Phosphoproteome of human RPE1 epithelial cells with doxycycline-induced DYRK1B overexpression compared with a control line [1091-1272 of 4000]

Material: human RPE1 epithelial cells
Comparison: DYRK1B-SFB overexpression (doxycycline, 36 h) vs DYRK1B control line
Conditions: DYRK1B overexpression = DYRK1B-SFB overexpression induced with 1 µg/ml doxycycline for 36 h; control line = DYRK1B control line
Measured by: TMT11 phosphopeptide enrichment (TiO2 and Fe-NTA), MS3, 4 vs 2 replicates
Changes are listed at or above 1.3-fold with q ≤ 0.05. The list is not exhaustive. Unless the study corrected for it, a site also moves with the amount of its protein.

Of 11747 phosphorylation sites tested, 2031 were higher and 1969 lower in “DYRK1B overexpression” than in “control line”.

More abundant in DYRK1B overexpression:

| gene | site | accession | name | factor |
| --- | --- | --- | --- | --- |
| ATXN2 | T672 | Q99700 | Ataxin-2 | 2-fold |
| MSH3 | S33 | P20585 | DNA mismatch repair protein Msh3 | 2-fold |
| USP54 | S1036 | Q70EL1 | Ubiquitin carboxyl-terminal hydrolase 54 | 2-fold |
| MAP7D3 | S229 | Q8IWC1 | MAP7 domain-containing protein 3 | 2-fold |
| MYH9 | T725 | P35579 | Myosin-9 | 2-fold |
| TNS1 | S1152 | Q9HBL0 | Tensin-1 | 2-fold |
| SLC35F6 | T365 | Q8N357 | Solute carrier family 35 member F6 | 2-fold |
| TOE1 | S428 | Q96GM8 | Target of EGR1 protein 1 | 2-fold |
| TMEM184B | S388 | Q9Y519 | Transmembrane protein 184B | 2-fold |
| SYNE1 | S6229 | Q8NF91 | Nesprin-1 | 2-fold |
| PLEC | S4385 | Q15149 | Plectin | 2-fold |
| HECW2 | S852 | Q9P2P5 | E3 ubiquitin-protein ligase HECW2 | 2-fold |
| AKT1 | S126 | P31749 | RAC-alpha serine/threonine-protein kinase | 2-fold |
| EHBP1 | S854 | Q8NDI1 | EH domain-binding protein 1 | 2-fold |
| LRRFIP2 | S308 | Q9Y608 | Leucine-rich repeat flightless-interacting protein 2 | 2-fold |
| TEAD3 | S10 | Q99594 | Transcriptional enhancer factor TEF-5 | 2-fold |
| RANBP2 | T1513 | P49792 | E3 SUMO-protein ligase RanBP2 | 2-fold |
| FNBP1L | S295 | Q5T0N5 | Formin-binding protein 1-like | 2-fold |
| MYCBP2 | T1625 | O75592 | E3 ubiquitin-protein ligase MYCBP2 | 2-fold |
| NKTR | S463 | P30414 | NK-tumor recognition protein | 2-fold |
| CLN6 | S31 | Q9NWW5 | Ceroid-lipofuscinosis neuronal protein 6 | 2-fold |
| AKAP11 | S448 | Q9UKA4 | A-kinase anchor protein 11 | 2-fold |
| ACLY | S455 | P53396 | ATP-citrate synthase | 2-fold |
| TMEM11 | S17 | P17152 | Transmembrane protein 11, mitochondrial | 2-fold |
| CENPF | S2911 | P49454 | Centromere protein F | 2-fold |
| PRKDC | S2612 | P78527 | DNA-dependent protein kinase catalytic subunit | 2-fold |
| ADGRG1 | S687 | Q9Y653 | Adhesion G-protein coupled receptor G1 | 2-fold |
| DOCK4 | S1631 | Q8N1I0 | Dedicator of cytokinesis protein 4 | 2-fold |
| HERC1 | T2701 | Q15751 | Probable E3 ubiquitin-protein ligase HERC1 | 2-fold |
| MRTFB | S921 | Q9ULH7 | Myocardin-related transcription factor B | 2-fold |
| PML | S504 | P29590 | Protein PML | 2-fold |
| APC | S2260 | P25054 | Adenomatous polyposis coli protein | 2-fold |
| TCF20 | S1262 | Q9UGU0 | Transcription factor 20 | 2-fold |
| TP53BP1 | T922 | Q12888 | TP53-binding protein 1 | 2-fold |
| SCAF1 | S453 | Q9H7N4 | Splicing factor, arginine/serine-rich 19 | 2-fold |
| DMWD | S545 | Q09019 | Dystrophia myotonica WD repeat-containing protein | 2-fold |
| PRP4K | S277 | Q13523 | Serine/threonine-protein kinase PRP4 homolog | 2-fold |
| RPS6 | T241 | P62753 | Small ribosomal subunit protein eS6 | 2-fold |
| ESF1 | S694 | Q9H501 | ESF1 homolog | 2-fold |
| PI4K2A | S464 | Q9BTU6 | Phosphatidylinositol 4-kinase type 2-alpha | 2-fold |
| HYCC1 | S321 | Q9BYI3 | Hyccin | 2-fold |
| PKD2 | S151 | Q13563 | Polycystin-2 | 2-fold |
| IRF2BP2 | S240 | Q7Z5L9 | Interferon regulatory factor 2-binding protein 2 | 2-fold |
| PAK2 | T60 | Q13177 | Serine/threonine-protein kinase PAK 2 | 2-fold |
| ATXN1 | S406 | P54253 | Ataxin-1 | 2-fold |
| MORF4L2 | S71 | Q15014 | Mortality factor 4-like protein 2 | 2-fold |
| CHCHD3 | S50 | Q9NX63 | MICOS complex subunit MIC19 | 2-fold |
| LMO7 | S960 | Q8WWI1 | LIM domain only protein 7 | 2-fold |
| WDR44 | T219 | Q5JSH3 | WD repeat-containing protein 44 | 2-fold |
| APC | S2449 | P25054 | Adenomatous polyposis coli protein | 2-fold |
| SLC4A4 | S1069 | Q9Y6R1 | Electrogenic sodium bicarbonate cotransporter 1 | 2-fold |
| ACIN1 | S987 | Q9UKV3 | Apoptotic chromatin condensation inducer in the nucleus | 2-fold |
| AKAP11 | S284 | Q9UKA4 | A-kinase anchor protein 11 | 2-fold |
| NRBP2 | S22 | Q9NSY0 | Nuclear receptor-binding protein 2 | 2-fold |
| SORBS2 | S298 | O94875 | Sorbin and SH3 domain-containing protein 2 | 1.9-fold |
| PHLDB1 | S470 | Q86UU1 | Pleckstrin homology-like domain family B member 1 | 1.9-fold |
| GIGYF1 | S24 | O75420 | GRB10-interacting GYF protein 1 | 1.9-fold |
| ERBIN | S872 | Q96RT1 | Erbin | 1.9-fold |
| TCOF1 | S535 | Q13428 | Treacle protein | 1.9-fold |
| SLC20A2 | S424 | Q08357 | Sodium-dependent phosphate transporter 2 | 1.9-fold |
| NCOR2 | S1025 | Q9Y618 | Nuclear receptor corepressor 2 | 1.9-fold |
| MAP1B | T1147 | P46821 | Microtubule-associated protein 1B | 1.9-fold |
| ACSS2 | S30 | Q9NR19 | Acetyl-coenzyme A synthetase, cytoplasmic | 1.9-fold |
| MAP4 | S928 | P27816 | Microtubule-associated protein 4 | 1.9-fold |
| PKP4 | S447 | Q99569 | Plakophilin-4 | 1.9-fold |
| ABR | S72 | Q12979 | Active breakpoint cluster region-related protein | 1.9-fold |
| ANLN | S485 | Q9NQW6 | Anillin | 1.9-fold |
| PKP2 | S135 | Q99959 | Plakophilin-2 | 1.9-fold |
| EIF4ENIF1 | S138 | Q9NRA8 | Eukaryotic translation initiation factor 4E transporter | 1.9-fold |
| TASOR2 | T2011 | Q5VWN6 | Protein TASOR 2 | 1.9-fold |
| HMGA1 | S9 | P17096 | High mobility group protein HMG-I/HMG-Y | 1.9-fold |
| VIM | S5 | P08670 | Vimentin | 1.9-fold |
| RAB3B | S201 | P20337 | Ras-related protein Rab-3B | 1.9-fold |
| RBM25 | S703 | P49756 | RNA-binding protein 25 | 1.9-fold |
| PROSER2 | S43 | Q86WR7 | Proline and serine-rich protein 2 | 1.9-fold |
| TNS1 | S867 | Q9HBL0 | Tensin-1 | 1.9-fold |
| YTHDC2 | S1279 | Q9H6S0 | 3'-5' RNA helicase YTHDC2 | 1.9-fold |
| KIF13B | S1391 | Q9NQT8 | Kinesin-like protein KIF13B | 1.9-fold |
| PUM1 | S806 | Q14671 | Pumilio homolog 1 | 1.9-fold |
| PABIR1 | S62 | Q96E09 | PPP2R1A-PPP2R2A-interacting phosphatase regulator 1 | 1.9-fold |
| EFR3A | S694 | Q14156 | Protein EFR3 homolog A | 1.9-fold |
| CSNK1A1 | T321 | P48729 | Casein kinase I isoform alpha | 1.9-fold |
| MEF2C | S222 | Q06413 | Myocyte-specific enhancer factor 2C | 1.9-fold |
| NUP88 | S50 | Q99567 | Nuclear pore complex protein Nup88 | 1.9-fold |
| SAR1A | T139 | Q9NR31 | Small COPII coat GTPase SAR1A | 1.9-fold |
| TNKS1BP1 | S1385 | Q9C0C2 | 182 kDa tankyrase-1-binding protein | 1.9-fold |
| WDR62 | T1140 | O43379 | WD repeat-containing protein 62 | 1.9-fold |
| LUZP1 | S440 | Q86V48 | Leucine zipper protein 1 | 1.9-fold |
| MAP7D1 | S89 | Q3KQU3 | MAP7 domain-containing protein 1 | 1.9-fold |
| AKAP9 | S708 and/or S712 | Q99996 | A-kinase anchor protein 9 | 1.9-fold |
| HSPB1 | S83 | P04792 | Heat shock protein beta-1 | 1.9-fold |

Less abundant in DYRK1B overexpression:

| gene | residue | accession | protein | factor |
| --- | --- | --- | --- | --- |
| TULP4 | S1374 | Q9NRJ4 | Tubby-related protein 4 | 1.9-fold |
| ESCO2 | S512 | Q56NI9 | N-acetyltransferase ESCO2 | 1.9-fold |
| ZCCHC7 | S482 | Q8N3Z6 | Zinc finger CCHC domain-containing protein 7 | 1.9-fold |
| AHNAK2 | S5175 | Q8IVF2 | Protein AHNAK2 | 1.9-fold |
| FRMD4A | S901 | Q9P2Q2 | FERM domain-containing protein 4A | 1.9-fold |
| LEMD3 | S187 | Q9Y2U8 | Inner nuclear membrane protein Man1 | 1.9-fold |
| EPC1 | S357 | Q9H2F5 | Enhancer of polycomb homolog 1 | 1.9-fold |
| GJA1 | S314 | P17302 | Gap junction alpha-1 protein | 1.9-fold |
| MACROH2A1 | T129 | O75367 | Core histone macro-H2A.1 | 1.9-fold |
| LMO7 | T1048 | Q8WWI1 | LIM domain only protein 7 | 1.9-fold |
| NEXN | S243 | Q0ZGT2 | Nexilin | 1.9-fold |
| LUZP1 | S995 | Q86V48 | Leucine zipper protein 1 | 1.9-fold |
| MAP3K1 | S292 | Q13233 | Mitogen-activated protein kinase kinase kinase 1 | 1.9-fold |
| DGCR8 | S377 | Q8WYQ5 | Microprocessor complex subunit DGCR8 | 1.9-fold |
| TCOF1 | S906 | Q13428 | Treacle protein | 1.9-fold |
| PABPC4 | S644 | Q13310 | Polyadenylate-binding protein 4 | 1.9-fold |
| AP2A1 | S160 | O95782 | AP-2 complex subunit alpha-1 | 1.9-fold |
| ERBIN | S857 | Q96RT1 | Erbin | 1.9-fold |
| NEIL3 | S450 | Q8TAT5 | Endonuclease 8-like 3 | 1.9-fold |
| CDCA2 | S98 | Q69YH5 | Cell division cycle-associated protein 2 | 1.9-fold |
| HMGA1 | S102 | P17096 | High mobility group protein HMG-I/HMG-Y | 1.9-fold |
| OSBPL8 | S353 | Q9BZF1 | Oxysterol-binding protein-related protein 8 | 1.9-fold |
| CCDC137 | S19 | Q6PK04 | Coiled-coil domain-containing protein 137 | 1.9-fold |
| MAP3K3 | S340 | Q99759 | Mitogen-activated protein kinase kinase kinase 3 | 1.9-fold |
| CEP85 | S623 | Q6P2H3 | Centrosomal protein of 85 kDa | 1.9-fold |
| TOP2A | S1213 | P11388 | DNA topoisomerase 2-alpha | 1.9-fold |
| EIF4EBP1 | S65 | Q13541 | Eukaryotic translation initiation factor 4E-binding protein 1 | 1.9-fold |
| PLEC | Y4611 | Q15149 | Plectin | 1.9-fold |
| ERCC6L | S820 | Q2NKX8 | DNA excision repair protein ERCC-6-like | 1.9-fold |
| NCOR2 | S922 | Q9Y618 | Nuclear receptor corepressor 2 | 1.9-fold |
| SUGT1 | S321 | Q9Y2Z0 | Protein SGT1 homolog | 1.9-fold |
| RIF1 | S2195 | Q5UIP0 | Telomere-associated protein RIF1 | 1.9-fold |
| PPP3CC | S463 | P48454 | Serine/threonine-protein phosphatase 2B catalytic subunit gamma isoform | 1.9-fold |
| MTFR1L | S238 | Q9H019 | Mitochondrial fission regulator 1-like | 1.9-fold |
| MTCL1 | S1514 | Q9Y4B5 | Microtubule cross-linking factor 1 | 1.9-fold |
| LIG3 | S242 | P49916 | DNA ligase 3 | 1.9-fold |
| MBD4 | S387 | O95243 | Methyl-CpG-binding domain protein 4 | 1.9-fold |
| DDX21 | S173 | Q9NR30 | Nucleolar RNA helicase 2 | 1.9-fold |
| DDX21 | S168 | Q9NR30 | Nucleolar RNA helicase 2 | 1.9-fold |
| FOXC2 | S215 | Q99958 | Forkhead box protein C2 | 1.9-fold |
| TPRN | S362 | Q4KMQ1 | Taperin | 1.9-fold |
| UTP14A | S453 | Q9BVJ6 | U3 small nucleolar RNA-associated protein 14 homolog A | 1.9-fold |
| MKI67 | T1193 | P46013 | Proliferation marker protein Ki-67 | 1.9-fold |
| TBC1D9B | S435 | Q66K14 | TBC1 domain family member 9B | 1.9-fold |
| FAM199X | S2 | Q6PEV8 | Protein FAM199X | 1.9-fold |
| NCOR1 | S992 | O75376 | Nuclear receptor corepressor 1 | 1.9-fold |
| C1orf198 | S175 | Q9H425 | Uncharacterized protein C1orf198 | 1.9-fold |
| API5 | S464 | Q9BZZ5 | Apoptosis inhibitor 5 | 1.9-fold |
| DNMT1 | S714 | P26358 | DNA (cytosine-5)-methyltransferase 1 | 1.9-fold |
| HIRIP3 | S142 | Q9BW71 | HIRA-interacting protein 3 | 1.9-fold |
| ARHGEF11 | S35 | O15085 | Rho guanine nucleotide exchange factor 11 | 1.9-fold |
| VRK3 | S83 | Q8IV63 | Serine/threonine-protein kinase VRK3 | 1.9-fold |
| RGS3 | S806 | P49796 | Regulator of G-protein signaling 3 | 1.9-fold |
| MKI67 | T1557 | P46013 | Proliferation marker protein Ki-67 | 1.9-fold |
| BUD13 | S222 and/or S226 | Q9BRD0 | BUD13 homolog | 1.9-fold |
| AKAP12 | S96 | Q02952 | A-kinase anchor protein 12 | 1.9-fold |
| ADSL | S9 | P30566 | Adenylosuccinate lyase | 1.9-fold |
| PRR11 | S40 | Q96HE9 | Proline-rich protein 11 | 1.9-fold |
| AKAP13 | S1647 | Q12802 | A-kinase anchor protein 13 | 1.9-fold |
| HIRIP3 | S223 | Q9BW71 | HIRA-interacting protein 3 | 1.9-fold |
| WIPF2 | S197 | Q8TF74 | WAS/WASL-interacting protein family member 2 | 1.9-fold |
| PRR16 | S91 | Q569H4 | Protein Largen | 1.9-fold |
| MKI67 | T328 | P46013 | Proliferation marker protein Ki-67 | 1.9-fold |
| NOLC1 | S643 | Q14978 | Nucleolar and coiled-body phosphoprotein 1 | 1.9-fold |
| NUP153 | S687 | P49790 | Nuclear pore complex protein Nup153 | 1.9-fold |
| LIG3 | S210 | P49916 | DNA ligase 3 | 1.9-fold |
| TP53BP1 | S1678 | Q12888 | TP53-binding protein 1 | 1.9-fold |
| ZC2HC1A | S292 | Q96GY0 | Zinc finger C2HC domain-containing protein 1A | 1.9-fold |
| PSMD1 | T273 | Q99460 | 26S proteasome non-ATPase regulatory subunit 1 | 1.9-fold |
| CIT | S1993 | O14578 | Citron Rho-interacting kinase | 1.9-fold |
| CHAF1B | S429 | Q13112 | Chromatin assembly factor 1 subunit B | 1.9-fold |
| MACF1 | S4496 | Q9UPN3 | Microtubule-actin cross-linking factor 1, isoforms 1/2/3/4/5 | 1.9-fold |
| CLIP2 | S211 | Q9UDT6 | CAP-Gly domain-containing linker protein 2 | 1.9-fold |
| ZC3H13 | S993 | Q5T200 | Zinc finger CCCH domain-containing protein 13 | 1.9-fold |
| ERCC6L | S807 | Q2NKX8 | DNA excision repair protein ERCC-6-like | 1.8-fold |
| MKI67 | S579 | P46013 | Proliferation marker protein Ki-67 | 1.8-fold |
| BNC1 | S338 | Q01954 | Zinc finger protein basonuclin-1 | 1.8-fold |
| CDCA3 | S94 | Q99618 | Cell division cycle-associated protein 3 | 1.8-fold |
| KIAA1549L | S1333 | Q6ZVL6 | UPF0606 protein KIAA1549L | 1.8-fold |
| EFHD2 | S74 | Q96C19 | EF-hand domain-containing protein D2 | 1.8-fold |
| MZT2A | S152 | Q6P582 | Mitotic-spindle organizing protein 2A | 1.8-fold |
| KMT2A | S351 | Q03164 | Histone-lysine N-methyltransferase 2A | 1.8-fold |
| LMNB1 | S23 | P20700 | Lamin-B1 | 1.8-fold |
| CUX1 | S584 | Q13948 | Protein CASP | 1.8-fold |
| HSP90AA1 | T305 | P07900 | Heat shock protein HSP 90-alpha | 1.8-fold |
| ELAVL1 | S202 | Q15717 | ELAV-like protein 1 | 1.8-fold |
| PCM1 | S960 | Q15154 | Pericentriolar material 1 protein | 1.8-fold |
| HIRIP3 | S143 | Q9BW71 | HIRA-interacting protein 3 | 1.8-fold |
| TGS1 | S89 | Q96RS0 | Trimethylguanosine synthase | 1.8-fold |
| CCDC86 | S80 | Q9H6F5 | Coiled-coil domain-containing protein 86 | 1.8-fold |
| KIAA1671 | T1713 | Q9BY89 | Uncharacterized protein KIAA1671 | 1.8-fold |